Zymomonas mobilis NAD-dependent epimerase/dehydratase (ZMO0205)

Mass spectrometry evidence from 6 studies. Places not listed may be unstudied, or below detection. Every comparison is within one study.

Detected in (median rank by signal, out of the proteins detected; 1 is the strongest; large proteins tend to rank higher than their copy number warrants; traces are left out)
cultured cells	#900 of 1500 (6 studies, 710 to 940)

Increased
cellobiose-adapted growth vs glucose growth, in cell pellets of Zymomonas mobilis ZM4 expressing Caulobacter crescentus glycosyl hydrolase GH3: 2.5-fold (n=3)
cellobiose-adapted growth vs glucose growth, in extracellular fraction (culture supernatant) of Zymomonas mobilis ZM4 expressing Caulobacter crescentus glycosyl hydrolase GH3: 1.9-fold (n=3)
6 h vs first sample during ammonium-limited shift to N2 fixation, in anaerobic minimal-medium cultures of Zymomonas mobilis ZM4 grown on glucose: 1.5-fold (n=3)
0.15 M isobutanol vs untreated minimal medium, in Zymomonas mobilis ZM4 cultures grown anaerobically: 1.6-fold (n=4)